sunI (Sublancin immunity protein SunI) in Bacillus subtilis

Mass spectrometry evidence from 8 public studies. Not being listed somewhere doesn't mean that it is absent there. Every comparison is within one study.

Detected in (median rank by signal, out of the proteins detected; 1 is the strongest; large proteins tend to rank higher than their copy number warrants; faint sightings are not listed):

- cultured cells	#390 of 1600 (6 studies, 270 to 690)
- spores	#920 of 1300 (1 study)

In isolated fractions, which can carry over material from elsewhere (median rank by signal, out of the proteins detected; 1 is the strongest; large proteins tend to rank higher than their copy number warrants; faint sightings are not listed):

- cultured cells, cytosol	#310 of 1100 (1 study)

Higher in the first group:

- transition phase vs late exponential phase, wild type [Bacillus subtilis 168 cells grown in LB]: 2.5× (n=4)

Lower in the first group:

- ymcA deletion vs wild type, late exponential phase [Bacillus subtilis 168 cells grown in LB]: 2.3× (n=4)
- ymcA deletion vs (p)ppGpp0 parent, late exponential phase [Bacillus subtilis 168 cells grown in LB]: 2.5× (n=4)